## VIT_14s0066g02380 (Protein transport protein SEC13-like B), Vitis vinifera [A5AEQ0]

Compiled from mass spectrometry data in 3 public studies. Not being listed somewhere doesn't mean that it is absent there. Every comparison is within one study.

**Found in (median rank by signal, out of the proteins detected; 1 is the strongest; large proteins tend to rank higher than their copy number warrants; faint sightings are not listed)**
  leaf petiole	rank 360 of 3900 (1 study)
  leaf petiole (Vitis vinifera with Grapevine red blotch virus)	rank 370 of 4000 (1 study)
  leaf	rank 860 of 2900 (1 study)
  leaf (Vitis vinifera with Grapevine red blotch virus)	rank 900 of 3000 (1 study)
  berry mesocarp	rank 620 of 1400 (1 study)
  young leaf	rank 1100 of 2400 (1 study)
  berry skin	rank 700 of 1000 (1 study)
  young leaf (Vitis vinifera with Grapevine red blotch virus)	rank 1100 of 2400 (1 study)

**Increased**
  berry mesocarp of Niagara Rosada grapevine; post-veraison vs pre-veraison: 1.7x (n=3)